Macaca fascicularis UDP-glucose glycoprotein glucosyltransferase 1 (UGGT1) [A0A2K5WGA1]

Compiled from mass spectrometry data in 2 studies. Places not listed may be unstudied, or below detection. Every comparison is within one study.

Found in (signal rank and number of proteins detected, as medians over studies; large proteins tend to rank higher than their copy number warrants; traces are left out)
• cerebral cortex — rank 1600 of 5300 (1 study)
• spinal cord — rank 1700 of 5200 (1 study)

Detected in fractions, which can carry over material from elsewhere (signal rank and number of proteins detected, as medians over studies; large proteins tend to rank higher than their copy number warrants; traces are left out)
• cerebral cortex, synaptosomes — rank 1700 of 7900 (1 study)